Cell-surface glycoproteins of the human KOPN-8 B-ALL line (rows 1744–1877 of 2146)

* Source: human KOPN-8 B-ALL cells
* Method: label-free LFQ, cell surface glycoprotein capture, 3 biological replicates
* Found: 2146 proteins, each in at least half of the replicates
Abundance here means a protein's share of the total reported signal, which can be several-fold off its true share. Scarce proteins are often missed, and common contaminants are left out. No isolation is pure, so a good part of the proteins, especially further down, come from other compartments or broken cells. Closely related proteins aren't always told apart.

* PRPS2 – Ribose-phosphate pyrophosphokinase 2 [P11908] | 19 ppm
* TGOLN2 – Trans-Golgi network integral membrane protein 2 [O43493] | 19 ppm, usual location: cell membrane and Golgi
* INIP – SOSS complex subunit C [Q9NRY2] | 19 ppm, usual location: nucleus
* UGGT1 – UDP-glucose:glycoprotein glucosyltransferase 1 [Q9NYU2] | 19 ppm, usual location: endoplasmic reticulum
* SLFN5 – Schlafen family member 5 [Q08AF3] | 19 ppm
* ATP13A1 – Endoplasmic reticulum transmembrane helix translocase [Q9HD20] | 19 ppm, usual location: endoplasmic reticulum
* MRPL3 – Large ribosomal subunit protein uL3m [P09001] | 18 ppm, usual location: mitochondrion
* EEFSEC – Selenocysteine-specific elongation factor [P57772] | 18 ppm, usual location: cytoplasm and nucleus
* MRPL27 – Large ribosomal subunit protein bL27m [Q9P0M9] | 18 ppm, usual location: mitochondrion
* RAB5A – Ras-related protein Rab-5A [P20339] | 18 ppm, usual location: cell membrane and early endosome membrane
* GSK3B – Glycogen synthase kinase-3 beta [P49841] | 18 ppm, usual location: cytoplasm and nucleus
* NSD2 – Histone-lysine N-methyltransferase NSD2 [O96028] | 18 ppm, usual location: nucleus and chromosome
* PTPN2 – Tyrosine-protein phosphatase non-receptor type 2 [P17706] | 18 ppm, usual location: endoplasmic reticulum and nucleus
* MSTO1 – Protein misato homolog 1 [Q9BUK6] | 18 ppm, usual location: mitochondrion and cytoplasm
* LPCAT1 – Lysophosphatidylcholine acyltransferase 1 [Q8NF37] | 18 ppm, usual location: endoplasmic reticulum and Golgi
* RCN1 – Reticulocalbin-1 [Q15293] | 18 ppm, usual location: endoplasmic reticulum
* OSGEP – tRNA N6-adenosine threonylcarbamoyltransferase [Q9NPF4] | 18 ppm, usual location: cytoplasm and nucleus
* SNRPG/SNRPGP15 – Small nuclear ribonucleoprotein G [P62308] | 18 ppm, usual location: cytoplasm and cytosol
* FZD2 – Frizzled-2 [Q14332] | 18 ppm, usual location: membrane and cell membrane
* LAMP2 – Lysosome-associated membrane glycoprotein 2 [P13473] | 18 ppm, usual location: lysosome and endosome membrane
* CUL5 – Cullin-5 [Q93034] | 18 ppm, usual location: nucleus
* PRPSAP1 – Phosphoribosyl pyrophosphate synthase-associated protein 1 [Q14558] | 18 ppm
* TOE1 – Target of EGR1 protein 1 [Q96GM8] | 18 ppm, usual location: nucleus and nucleolus
* PATL1 – Protein PAT1 homolog 1 [Q86TB9] | 18 ppm, usual location: cytoplasm and p-body
* PRIM1 – DNA primase small subunit [P49642] | 18 ppm
* ACSL5 – Long-chain-fatty-acid--CoA ligase 5 [Q9ULC5] | 18 ppm, usual location: mitochondrion and endoplasmic reticulum
* EIF6 – Eukaryotic translation initiation factor 6 [P56537] | 18 ppm, usual location: cytoplasm and nucleus
* LENG8 – Leukocyte receptor cluster member 8 [Q96PV6] | 18 ppm
* RASSF2 – Ras association domain-containing protein 2 [P50749] | 18 ppm, usual location: nucleus and cytoplasm
* TFAM – Transcription factor A, mitochondrial [Q00059] | 18 ppm, usual location: mitochondrion
* HLTF – Helicase-like transcription factor [Q14527] | 18 ppm, usual location: cytoplasm and nucleus
* SREK1 – Splicing regulatory glutamine/lysine-rich protein 1 [Q8WXA9] | 18 ppm, usual location: nucleus
* NSUN4 – 5-cytosine rRNA methyltransferase NSUN4 [Q96CB9] | 18 ppm, usual location: mitochondrion
* LRRC41 – Leucine-rich repeat-containing protein 41 [Q15345] | 18 ppm
* YTHDC1 – YTH domain-containing protein 1 [Q96MU7] | 18 ppm, usual location: nucleus
* CDK4 – Cyclin-dependent kinase 4 [P11802] | 17 ppm, usual location: cytoplasm and nucleus
* POLDIP3 – Polymerase delta-interacting protein 3 [Q9BY77] | 17 ppm, usual location: nucleus and cytoplasm
* GRM4 – Metabotropic glutamate receptor 4 [Q14833] | 17 ppm, usual location: cell membrane
* PIGK – GPI-anchor transamidase [Q92643] | 17 ppm, usual location: endoplasmic reticulum
* TMEM117 – Transmembrane protein 117 [Q9H0C3] | 17 ppm, usual location: cell membrane
* CELSR2 – Cadherin EGF LAG seven-pass G-type receptor 2 [Q9HCU4] | 17 ppm, usual location: cell membrane
* KMT2A – Histone-lysine N-methyltransferase 2A [Q03164] | 17 ppm, usual location: nucleus
* NTPCR – Cancer-related nucleoside-triphosphatase [Q9BSD7] | 17 ppm
* VAV3 – Guanine nucleotide exchange factor VAV3 [Q9UKW4] | 17 ppm
* PCYOX1 – Prenylcysteine oxidase 1 [Q9UHG3] | 17 ppm, usual location: lysosome
* PPP4R3B – Serine/threonine-protein phosphatase 4 regulatory subunit 3B [Q5MIZ7] | 17 ppm, usual location: cytoplasm and cytoskeleton
* LRRC40 – Leucine-rich repeat-containing protein 40 [Q9H9A6] | 17 ppm
* TMED2 – Transmembrane emp24 domain-containing protein 2 [Q15363] | 17 ppm, usual location: cytoplasmic vesicle membrane and cytoplasmic vesicle
* MRE11 – Double-strand break repair protein MRE11 [P49959] | 17 ppm, usual location: nucleus and chromosome
* TFIP11 – Tuftelin-interacting protein 11 [Q9UBB9] | 17 ppm, usual location: cytoplasm and nucleus
* OGA – Protein O-GlcNAcase [O60502] | 17 ppm, usual location: nucleus and cytoplasm
* PSMA6 – Proteasome subunit alpha type-6 [P60900] | 17 ppm, usual location: cytoplasm and nucleus
* GNG10 – Guanine nucleotide-binding protein G(I)/G(S)/G(O) subunit gamma-10 [P50151] | 17 ppm, usual location: cell membrane
* PSMD10 – 26S proteasome non-ATPase regulatory subunit 10 [O75832] | 17 ppm, usual location: cytoplasm and nucleus
* ARPC1B – Actin-related protein 2/3 complex subunit 1B [O15143] | 17 ppm, usual location: cytoplasm and cytoskeleton
* CCR10 – C-C chemokine receptor type 10 [P46092] | 17 ppm, usual location: cell membrane
* SETX – Probable helicase senataxin [Q7Z333] | 17 ppm, usual location: nucleus and nucleoplasm
* LDLRAD4 – Low-density lipoprotein receptor class A domain-containing protein 4 [O15165] | 17 ppm, usual location: early endosome membrane
* PIP5K1A – Phosphatidylinositol 4-phosphate 5-kinase type-1 alpha [Q99755] | 17 ppm, usual location: cell membrane and cytoplasm
* LMNB2 – Lamin-B2 [Q03252] | 17 ppm, usual location: nucleus
* TPI1 – Triosephosphate isomerase [P60174] | 17 ppm, usual location: cytoplasm
* LAMTOR1 – Ragulator complex protein LAMTOR1 [Q6IAA8] | 17 ppm, usual location: lysosome and late endosome membrane
* CORO7 – Coronin-7 [P57737] | 17 ppm, usual location: Golgi and cytoplasmic vesicle
* KDM3B – Lysine-specific demethylase 3B [Q7LBC6] | 17 ppm, usual location: nucleus
* STAT3 – Signal transducer and activator of transcription 3 [P40763] | 17 ppm, usual location: cytoplasm and nucleus
* ATPAF2 – ATP synthase mitochondrial F1 complex assembly factor 2 [Q8N5M1] | 16 ppm, usual location: mitochondrion
* SLC25A13 – Electrogenic aspartate/glutamate antiporter SLC25A13, mitochondrial [Q9UJS0] | 16 ppm, usual location: mitochondrion
* AASS – Alpha-aminoadipic semialdehyde synthase, mitochondrial [Q9UDR5] | 16 ppm, usual location: mitochondrion
* LIG1 – DNA ligase 1 [P18858] | 16 ppm, usual location: nucleus
* CPSF2 – Cleavage and polyadenylation specificity factor subunit 2 [Q9P2I0] | 16 ppm, usual location: nucleus
* SLC25A4 – ADP/ATP translocase 1 [P12235] | 16 ppm, usual location: mitochondrion and membrane
* POLR1E – DNA-directed RNA polymerase I subunit RPA49 [Q9GZS1] | 16 ppm, usual location: nucleus and nucleolus
* IRF4 – Interferon regulatory factor 4 [Q15306] | 16 ppm, usual location: nucleus and cytoplasm
* LRFN4 – Leucine-rich repeat and fibronectin type-III domain-containing protein 4 [Q6PJG9] | 16 ppm, usual location: membrane
* PRPF4 – U4/U6 small nuclear ribonucleoprotein Prp4 [O43172] | 16 ppm, usual location: nucleus
* GTPBP10 – GTP-binding protein 10 [A4D1E9] | 16 ppm, usual location: nucleus and nucleolus
* DDX31 – ATP-dependent DNA helicase DDX31 [Q9H8H2] | 16 ppm, usual location: nucleus and nucleolus
* KIAA2013 – Uncharacterized protein KIAA2013 [Q8IYS2] | 16 ppm, usual location: membrane
* ERGIC3 – Endoplasmic reticulum-Golgi intermediate compartment protein 3 [Q9Y282] | 16 ppm, usual location: endoplasmic reticulum and Golgi
* CD96 – T-cell surface protein tactile [P40200] | 16 ppm, usual location: membrane
* GMIP – GEM-interacting protein [Q9P107] | 16 ppm
* EP400 – E1A-binding protein p400 [Q96L91] | 16 ppm, usual location: nucleus
* INF2 – Inverted formin-2 [Q27J81] | 16 ppm, usual location: cytoplasm and perinuclear region
* OGFR – Opioid growth factor receptor [Q9NZT2] | 16 ppm, usual location: cytoplasm and nucleus
* DDX47 – Probable ATP-dependent RNA helicase DDX47 [Q9H0S4] | 16 ppm, usual location: nucleus and nucleolus
* CRYBG1 – Beta/gamma crystallin domain-containing protein 1 [Q9Y4K1] | 16 ppm
* KIF18B – Kinesin-like protein KIF18B [Q86Y91] | 16 ppm, usual location: nucleus and cytoplasm
* CHD2 – Chromodomain-helicase-DNA-binding protein 2 [O14647] | 15 ppm, usual location: nucleus
* CDS2 – Phosphatidate cytidylyltransferase 2 [O95674] | 15 ppm, usual location: endoplasmic reticulum
* POP1 – Ribonucleases P/MRP protein subunit POP1 [Q99575] | 15 ppm, usual location: nucleus and nucleolus
* ATP2B1 – Plasma membrane calcium-transporting ATPase 1 [P20020] | 15 ppm, usual location: cell membrane and basolateral cell membrane
* TIMM29 – Mitochondrial import inner membrane translocase subunit Tim29 [Q9BSF4] | 15 ppm, usual location: mitochondrion
* PSMB10 – Proteasome subunit beta type-10 [P40306] | 15 ppm, usual location: cytoplasm and nucleus
* OTUB1 – Ubiquitin thioesterase OTUB1 [Q96FW1] | 15 ppm, usual location: cytoplasm
* ALDH9A1 – 4-trimethylaminobutyraldehyde dehydrogenase [P49189] | 15 ppm, usual location: cytoplasm and cytosol
* POLDIP2 – Polymerase delta-interacting protein 2 [Q9Y2S7] | 15 ppm, usual location: mitochondrion and nucleus
* MPDU1 – Mannose-P-dolichol utilization defect 1 protein [O75352] | 15 ppm, usual location: membrane
* DECR2 – Peroxisomal 2,4-dienoyl-CoA reductase [(3E)-enoyl-CoA-producing] [Q9NUI1] | 15 ppm, usual location: peroxisome
* U2AF2 – Splicing factor U2AF 65 kDa subunit [P26368] | 15 ppm, usual location: nucleus
* BCS1L – Mitochondrial chaperone BCS1 [Q9Y276] | 15 ppm, usual location: mitochondrion
* LARP4 – La-related protein 4 [Q71RC2] | 15 ppm, usual location: cytoplasm and stress granule
* COG3 – Conserved oligomeric Golgi complex subunit 3 [Q96JB2] | 15 ppm, usual location: Golgi
* YWHAH – 14-3-3 protein eta [Q04917] | 15 ppm
* RPTOR – Regulatory-associated protein of mTOR [Q8N122] | 15 ppm, usual location: lysosome and cytoplasm
* KIF11 – Kinesin-like protein KIF11 [P52732] | 15 ppm, usual location: cytoplasm and cytoskeleton
* NDUFB5 – NADH dehydrogenase [ubiquinone] 1 beta subcomplex subunit 5, mitochondrial [O43674] | 15 ppm, usual location: mitochondrion
* APMAP – Adipocyte plasma membrane-associated protein [Q9HDC9] | 15 ppm, usual location: membrane
* BZW2 – eIF5-mimic protein 1 [Q9Y6E2] | 15 ppm, usual location: cytoplasm
* FANCD2 – Fanconi anemia group D2 protein [Q9BXW9] | 15 ppm, usual location: nucleus
* RHOT1 – Mitochondrial Rho GTPase 1 [Q8IXI2] | 15 ppm, usual location: mitochondrion
* POLR2I – DNA-directed RNA polymerase II subunit RPB9 [P36954] | 15 ppm, usual location: nucleus and nucleolus
* CSNK2B – Casein kinase II subunit beta [P67870] | 15 ppm, usual location: nucleus
* WDR18 – WD repeat-containing protein 18 [Q9BV38] | 15 ppm, usual location: nucleus and nucleolus
* MRPS7 – Small ribosomal subunit protein uS7m [Q9Y2R9] | 15 ppm, usual location: mitochondrion
* PKP1 – Plakophilin-1 [Q13835] | 15 ppm, usual location: cell junction and desmosome
* POLR1C – DNA-directed RNA polymerases I and III subunit RPAC1 [O15160] | 15 ppm, usual location: nucleus and nucleolus
* ICMT – Protein-S-isoprenylcysteine O-methyltransferase [O60725] | 15 ppm, usual location: endoplasmic reticulum
* TCERG1 – Transcription elongation regulator 1 [O14776] | 15 ppm, usual location: nucleus
* WDR33 – pre-mRNA 3' end processing protein WDR33 [Q9C0J8] | 15 ppm, usual location: nucleus
* ANKH – Mineralization regulator ANKH [Q9HCJ1] | 14 ppm, usual location: cell membrane
* RNF20 – E3 ubiquitin-protein ligase BRE1A [Q5VTR2] | 14 ppm, usual location: nucleus
* VLDLR – Very low-density lipoprotein receptor [P98155] | 14 ppm, usual location: cell membrane and membrane
* ELP3 – Elongator complex protein 3 [Q9H9T3] | 14 ppm, usual location: cytoplasm and nucleus
* INTS11 – Integrator complex subunit 11 [Q5TA45] | 14 ppm, usual location: nucleus and cytoplasm
* SEPTIN6 – Septin-6 [Q14141] | 14 ppm, usual location: cytoplasm and cytoskeleton
* SMC6 – Structural maintenance of chromosomes protein 6 [Q96SB8] | 14 ppm, usual location: nucleus and chromosome
* NCAPD3 – Condensin-2 complex subunit D3 [P42695] | 14 ppm, usual location: nucleus
* GPN1 – GPN-loop GTPase 1 [Q9HCN4] | 14 ppm, usual location: cytoplasm and nucleus
* CLK3 – Dual specificity protein kinase CLK3 [P49761] | 14 ppm, usual location: nucleus and cytoplasm
* GSDMD – Gasdermin-D [P57764] | 14 ppm, usual location: cytoplasm and cytosol
* CCR7 – C-C chemokine receptor type 7 [P32248] | 14 ppm, usual location: cell membrane
* RNPS1 – RNA-binding protein with serine-rich domain 1 [Q15287] | 14 ppm, usual location: nucleus and cytoplasm
* WDR1 – WD repeat-containing protein 1 [O75083] | 14 ppm, usual location: cytoplasm and cytoskeleton
* MX2 – Interferon-induced GTP-binding protein Mx2 [P20592] | 14 ppm, usual location: cytoplasm and nucleus